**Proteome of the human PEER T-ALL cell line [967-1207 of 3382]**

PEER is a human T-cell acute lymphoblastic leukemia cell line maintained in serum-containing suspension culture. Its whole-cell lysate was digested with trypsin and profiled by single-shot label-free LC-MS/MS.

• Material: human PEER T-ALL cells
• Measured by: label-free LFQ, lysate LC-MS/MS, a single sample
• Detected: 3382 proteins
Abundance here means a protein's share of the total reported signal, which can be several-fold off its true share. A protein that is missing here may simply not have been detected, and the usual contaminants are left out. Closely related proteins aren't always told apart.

SNRPA (U1 small nuclear ribonucleoprotein A): 0.014%; TOMM40 (Mitochondrial import receptor subunit TOM40 homolog): 0.014%; LSM6 (U6 snRNA-associated Sm-like protein LSm6): 0.014%; WDHD1 (WD repeat and HMG-box DNA-binding protein 1): 0.014%; PSMB4 (Proteasome subunit beta type-4): 0.014%; COPS3 (COP9 signalosome complex subunit 3): 0.014%; SMCHD1 (Structural maintenance of chromosomes flexible hinge domain-containing protein 1): 0.014%; SMARCC2 (SWI/SNF complex subunit SMARCC2): 0.014%; GBE1 (1,4-alpha-glucan-branching enzyme): 0.014%; COMT (Catechol O-methyltransferase): 0.014%; LASP1/NEBL (LIM and SH3 domain protein 1): 0.014%; CNPY2 (Protein canopy homolog 2): 0.014%; NOLC1 (Nucleolar and coiled-body phosphoprotein 1): 0.014%; RNASEH2A (Ribonuclease H2 subunit A): 0.014%; ANXA1 (Annexin A1): 0.014%; IQGAP2 (Ras GTPase-activating-like protein IQGAP2): 0.014%; CHCHD3 (MICOS complex subunit MIC19): 0.014%; DNAJA2 (DnaJ homolog subfamily A member 2): 0.013%; RAVER1 (Ribonucleoprotein PTB-binding 1): 0.013%; FAH (Fumarylacetoacetase): 0.013%; PNPT1 (Polyribonucleotide nucleotidyltransferase 1, mitochondrial): 0.013%; SON (Protein SON): 0.013%; SKIC8 (Superkiller complex protein 8): 0.013%.
TTN (Titin): 0.013%; SRSF11 (Serine/arginine-rich splicing factor 11): 0.013%; PFDN5 (Prefoldin subunit 5): 0.013%; SF3B5 (Splicing factor 3B subunit 5): 0.013%; GEMIN5 (Gem-associated protein 5): 0.013%; RRBP1/NIN (Ribosome-binding protein 1): 0.013%; ADK (Adenosine kinase): 0.013%; TRBC2/TRBC1 (T cell receptor beta constant 2): 0.013%; VPS4B (Vacuolar protein sorting-associated protein 4B): 0.013%; LANCL1 (Glutathione S-transferase LANCL1): 0.013%; DDX39A (ATP-dependent RNA helicase DDX39A): 0.013%; VRK1 (Serine/threonine-protein kinase VRK1): 0.013%; AHCYL1 (S-adenosylhomocysteine hydrolase-like protein 1): 0.013%; RBM12 (RNA-binding protein 12): 0.013%; PSMA2 (Proteasome subunit alpha type-2): 0.013%; POLR2A (DNA-directed RNA polymerase II subunit RPB1): 0.013%; NCAPH (Condensin complex subunit 2): 0.013%; GAR1 (H/ACA ribonucleoprotein complex subunit 1): 0.013%; OAT (Ornithine aminotransferase, mitochondrial): 0.013%; PCK2/PCK1 (Phosphoenolpyruvate carboxykinase [GTP], mitochondrial): 0.013%; CELF2 (CUGBP Elav-like family member 2): 0.013%; ERAP1 (Endoplasmic reticulum aminopeptidase 1): 0.013%; DCTPP1 (dCTP pyrophosphatase 1): 0.013%.
RBM4 (RNA-binding protein 4): 0.013%; SEC24C (Protein transport protein Sec24C): 0.013%; TTC1 (Tetratricopeptide repeat protein 1): 0.013%; UBE2D3 (Ubiquitin-conjugating enzyme E2 D3): 0.013%; HDLBP (Vigilin): 0.012%; ZC3HAV1 (Zinc finger CCCH-type antiviral protein 1): 0.012%; EIF1 (Eukaryotic translation initiation factor 1): 0.012%; CBFB (Core-binding factor subunit beta): 0.012%; NUP205 (Nuclear pore complex protein Nup205): 0.012%; HSPBP1 (Hsp70-binding protein 1): 0.012%; CLTA (Clathrin light chain A): 0.012%; DDX23 (Probable ATP-dependent RNA helicase DDX23): 0.012%; ACADVL (Very long-chain specific acyl-CoA dehydrogenase, mitochondrial): 0.012%; CNBP (CCHC-type zinc finger nucleic acid binding protein): 0.012%; AK2 (Adenylate kinase 2, mitochondrial): 0.012%; SRP68 (Signal recognition particle subunit SRP68): 0.012%; RFC3 (Replication factor C subunit 3): 0.012%; FADS2 (Acyl-CoA 6-desaturase): 0.012%; SRM (Spermidine synthase): 0.012%; ARHGEF6 (Rho guanine nucleotide exchange factor 6): 0.012%; TBL3 (Transducin beta-like protein 3): 0.012%; PFKM (ATP-dependent 6-phosphofructokinase, muscle type): 0.012%; TRMT10C (tRNA methyltransferase 10 homolog C): 0.012%.
SMAP (Small acidic protein): 0.012%; RNPS1 (RNA-binding protein with serine-rich domain 1): 0.012%; AP2A1 (AP-2 complex subunit alpha-1): 0.012%; OGT (UDP-N-acetylglucosamine--peptide N-acetylglucosaminyltransferase 110 kDa subunit): 0.012%; EEF1E1 (Eukaryotic translation elongation factor 1 epsilon-1): 0.012%; B2M (Beta-2-microglobulin): 0.012%; MYG1 (MYG1 exonuclease): 0.012%; COPS2 (COP9 signalosome complex subunit 2): 0.012%; MYBBP1A (Myb-binding protein 1A): 0.012%; CYB5R3 (NADH-cytochrome b5 reductase 3): 0.012%; ABCD3 (ATP-binding cassette sub-family D member 3): 0.012%; PFDN2 (Prefoldin subunit 2): 0.012%; CIAPIN1 (Anamorsin): 0.012%; MBNL1 (Muscleblind-like protein 1): 0.012%; TBL1XR1 (F-box-like/WD repeat-containing protein TBL1XR1): 0.012%; IDH3A (Isocitrate dehydrogenase [NAD] subunit alpha, mitochondrial): 0.012%; LSM4 (U6 snRNA-associated Sm-like protein LSm4): 0.012%; ARHGEF1 (Rho guanine nucleotide exchange factor 1): 0.012%; CD3E (T-cell surface glycoprotein CD3 epsilon chain): 0.012%; KIF2C (Kinesin-like protein KIF2C): 0.012%; NSF (Vesicle-fusing ATPase): 0.012%; KPNA4 (Importin subunit alpha-3): 0.012%; LPXN (Leupaxin): 0.012%.
DNM1L (Dynamin-1-like protein): 0.012%; PPIL1 (Peptidyl-prolyl cis-trans isomerase-like 1): 0.012%; SRPK1/SRPK3 (SRSF protein kinase 1): 0.012%; WDR12 (Ribosome biogenesis protein WDR12): 0.012%; HMGN5 (High mobility group nucleosome-binding domain-containing protein 5): 0.012%; ARPC3 (Actin-related protein 2/3 complex subunit 3): 0.012%; POLD1 (DNA polymerase delta catalytic subunit): 0.012%; CAPNS1/CAPNS2 (Calpain small subunit 1): 0.012%; CIRBP (Cold-inducible RNA-binding protein): 0.012%; UBASH3B (Ubiquitin-associated and SH3 domain-containing protein B): 0.012%; PRKCA/PRKCG (Protein kinase C alpha type): 0.012%; SEC23B (Protein transport protein Sec23B): 0.012%; RAB14 (Ras-related protein Rab-14): 0.012%; NUP98 (Nuclear pore complex protein Nup98-Nup96): 0.011%; THYN1 (Thymocyte nuclear protein 1): 0.011%; CARS1 (Cysteine--tRNA ligase, cytoplasmic): 0.011%; SF3B6 (Splicing factor 3B subunit 6): 0.011%; ZNF207 (BUB3-interacting and GLEBS motif-containing protein ZNF207): 0.011%; SLC25A11 (Mitochondrial 2-oxoglutarate/malate carrier protein): 0.011%; PDCD6 (Programmed cell death protein 6): 0.011%; STK26/STK25 (Serine/threonine-protein kinase 26): 0.011%; AIMP2 (Aminoacyl tRNA synthase complex-interacting multifunctional protein 2): 0.011%; NAA50 (N-alpha-acetyltransferase 50): 0.011%.
PSMB5 (Proteasome subunit beta type-5): 0.011%; IARS2 (Isoleucine--tRNA ligase, mitochondrial): 0.011%; PPP1CB (Serine/threonine-protein phosphatase PP1-beta catalytic subunit): 0.011%; PPM1H (Protein phosphatase 1H): 0.011%; METAP2 (Methionine aminopeptidase 2): 0.011%; PTP4A2 (Protein tyrosine phosphatase type IVA 2): 0.011%; LUC7L3 (Luc7-like protein 3): 0.011%; OSBP/OSBP2 (Oxysterol-binding protein 1): 0.011%; HDAC2 (Histone deacetylase 2): 0.011%; TIAL1 (Nucleolysin TIAR): 0.011%; CTNNBL1 (Beta-catenin-like protein 1): 0.011%; NUCB2 (Nucleobindin-2): 0.011%; USP10 (Ubiquitin carboxyl-terminal hydrolase 10): 0.011%; ACSL3 (Fatty acid CoA ligase Acsl3): 0.011%; DNAJB1 (DnaJ homolog subfamily B member 1): 0.011%; PPIH (Peptidyl-prolyl cis-trans isomerase H): 0.011%; NDUFAB1 (Acyl carrier protein, mitochondrial): 0.011%; SCCPDH (Saccharopine dehydrogenase-like oxidoreductase): 0.011%; TRMT112 (Multifunctional methyltransferase subunit TRM112-like protein): 0.011%; SAMM50 (Sorting and assembly machinery component 50 homolog): 0.011%; ESYT2 (Extended synaptotagmin-2): 0.011%; RB1 (Retinoblastoma-associated protein): 0.011%; SEC22B (Vesicle-trafficking protein SEC22b): 0.011%.
XPOT (Exportin-T): 0.011%; GCDH (Glutaryl-CoA dehydrogenase, mitochondrial): 0.011%; CORO1C/CORO6 (Coronin-1C): 0.011%; XPO7 (Exportin-7): 0.011%; UGGT1/UGGT2 (UDP-glucose:glycoprotein glucosyltransferase 1): 0.011%; UNC13D (Protein unc-13 homolog D): 0.011%; CRKL (Crk-like protein): 0.011%; RCSD1 (CapZ-interacting protein): 0.011%; PRPF31 (U4/U6 small nuclear ribonucleoprotein Prp31): 0.011%; ABCF2 (ATP-binding cassette sub-family F member 2): 0.011%; ETV6 (Transcription factor ETV6): 0.011%; MT-CO2 (Cytochrome c oxidase subunit 2): 0.011%; PES1 (Pescadillo homolog): 0.011%; MRPL12 (Large ribosomal subunit protein bL12m): 0.011%; STAT5A (Signal transducer and activator of transcription 5A): 0.011%; NRDC (Nardilysin): 0.011%; PPP2R2A/PPP2R2C/PPP2R2B (Serine/threonine-protein phosphatase 2A 55 kDa regulatory subunit B alpha isoform): 0.011%; CDK2 (Cyclin-dependent kinase 2): 0.011%; DEF6 (Differentially expressed in FDCP 6 homolog): 0.01%; NIPSNAP1 (Protein NipSnap homolog 1): 0.01%; OXSR1 (Serine/threonine-protein kinase OSR1): 0.01%; SLC16A1 (Monocarboxylate transporter 1): 0.01%; DYNLRB1/DYNLRB2 (Dynein light chain roadblock-type 1): 0.01%.
CLINT1 (Clathrin interactor 1): 0.01%; BCCIP (BRCA2 and CDKN1A-interacting protein): 0.01%; ZNF326 (DBIRD complex subunit ZNF326): 0.01%; YTHDF2 (YTH domain-containing family protein 2): 0.01%; SART1 (U4/U6.U5 tri-snRNP-associated protein 1): 0.01%; RAD23B (UV excision repair protein RAD23 homolog B): 0.01%; RUNX1 (Runt-related transcription factor 1): 0.01%; CNOT1 (CCR4-NOT transcription complex subunit 1): 0.01%; WDR43 (WD repeat-containing protein 43): 0.01%; UBQLN1 (Ubiquilin-1): 0.01%; SUCLA2 (Succinate--CoA ligase [ADP-forming] subunit beta, mitochondrial): 0.01%; ETFB (Electron transfer flavoprotein subunit beta): 0.01%; GET3 (ATPase GET3): 0.01%; WDR5 (WD repeat-containing protein 5): 0.01%; GSTK1 (Glutathione S-transferase kappa 1): 0.01%; TNPO3 (Transportin-3): 0.01%; RRM2/RRM2B (Ribonucleoside-diphosphate reductase subunit M2): 0.01%; TXNDC12 (Thioredoxin domain-containing protein 12): 0.01%; DDAH2 (Putative hydrolase DDAH2): 0.01%; RRP1B (Ribosomal RNA processing protein 1 homolog B): 0.01%; PPIF (Peptidyl-prolyl cis-trans isomerase F, mitochondrial): 0.01%; UBE2K (Ubiquitin-conjugating enzyme E2 K): 0.01%; RNASEH2C (Ribonuclease H2 subunit C): 0.01%.
MTCH2 (Mitochondrial carrier homolog 2): 0.01%; MAP1A (Microtubule-associated protein 1A): 0.01%; CSNK2A2 (Casein kinase II subunit alpha'): 0.01%; VTA1 (Vacuolar protein sorting-associated protein VTA1 homolog): 0.01%; GSTM3 (Glutathione S-transferase Mu 3): 0.01%; EPB41 (Protein 4.1): 0.01%; HNRNPH2 (Heterogeneous nuclear ribonucleoprotein H2): 0.01%; ABHD10 (Palmitoyl-protein thioesterase ABHD10, mitochondrial): 0.01%; HEATR1 (HEAT repeat-containing protein 1): 0.0099%; NDUFS1 (NADH-ubiquinone oxidoreductase 75 kDa subunit, mitochondrial): 0.0099%; RNF213 (E3 ubiquitin-protein ligase RNF213): 0.0099%; ELAC2 (Zinc phosphodiesterase ELAC protein 2): 0.0099%; GGH (Gamma-glutamyl hydrolase): 0.0099%; EIF4A2 (Eukaryotic initiation factor 4A-II): 0.0099%; MTA1 (Metastasis-associated protein MTA1): 0.0098%; S100A11 (Protein S100-A11): 0.0098%; GALNT2 (Polypeptide N-acetylgalactosaminyltransferase 2): 0.0098%; LSM8 (U6 snRNA-associated Sm-like protein LSm8): 0.0098%; CPSF3 (Cleavage and polyadenylation specificity factor subunit 3): 0.0098%; NOSIP (Nitric oxide synthase-interacting protein): 0.0098%; PSMB6 (Proteasome subunit beta type-6): 0.0098%; HINT2 (Adenosine 5'-monophosphoramidase HINT2): 0.0098%; DRG1 (Developmentally-regulated GTP-binding protein 1): 0.0097%.
SFXN1 (Sideroflexin-1): 0.0097%; CORO7/PAM16 (Coronin-7): 0.0097%; FIP1L1 (Pre-mRNA 3'-end-processing factor FIP1): 0.0097%; DNAJC7 (DnaJ homolog subfamily C member 7): 0.0097%; PDE12 (2',5'-phosphodiesterase 12): 0.0096%; ATP6V1B2/ATP6V1B1 (V-type proton ATPase subunit B, brain isoform): 0.0096%; SUPT6H (Transcription elongation factor SPT6): 0.0096%; COX6A1 (Cytochrome c oxidase subunit 6A1, mitochondrial): 0.0095%; YLPM1 (YLP motif-containing protein 1): 0.0095%; AP1B1 (AP-1 complex subunit beta-1): 0.0095%; GTSF1 (Gametocyte-specific factor 1): 0.0095%; PCM1 (Pericentriolar material 1 protein): 0.0095%; FDFT1 (Squalene synthase): 0.0095%; SMARCD2 (SWI/SNF-related matrix-associated actin-dependent regulator of chromatin subfamily D member 2): 0.0094%; MOB1A (MOB kinase activator 1A): 0.0094%; MTDH (Protein LYRIC): 0.0094%; SMARCB1 (SWI/SNF-related matrix-associated actin-dependent regulator of chromatin subfamily B member 1): 0.0094%; GTPBP4 (GTP-binding protein 4): 0.0094%; PLRG1 (Pleiotropic regulator 1): 0.0093%; ACP1 (Low molecular weight phosphotyrosine protein phosphatase): 0.0093%; TP53BP1 (TP53-binding protein 1): 0.0093%; RNASEH2B (Ribonuclease H2 subunit B): 0.0093%; SNW1 (SNW domain-containing protein 1): 0.0093%.
COPZ1 (Coatomer subunit zeta-1): 0.0093%; ACAP1 (Arf-GAP with coiled-coil, ANK repeat and PH domain-containing protein 1): 0.0093%; TSFM (Elongation factor Ts, mitochondrial): 0.0093%; SMARCAD1 (SWI/SNF-related matrix-associated actin-dependent regulator of chromatin subfamily A containing DEAD/H box 1): 0.0093%; PLCG1 (1-phosphatidylinositol 4,5-bisphosphate phosphodiesterase gamma-1): 0.0093%; ERGIC1 (Endoplasmic reticulum-Golgi intermediate compartment protein 1): 0.0093%; UBE2L6 (Ubiquitin/ISG15-conjugating enzyme E2 L6): 0.0093%; RAB2A (Ras-related protein Rab-2A): 0.0093%; FUBP3 (Far upstream element-binding protein 3): 0.0093%; SACM1L (Phosphatidylinositol-3-phosphatase SAC1): 0.0092%; UBA3 (NEDD8-activating enzyme E1 catalytic subunit): 0.0092%.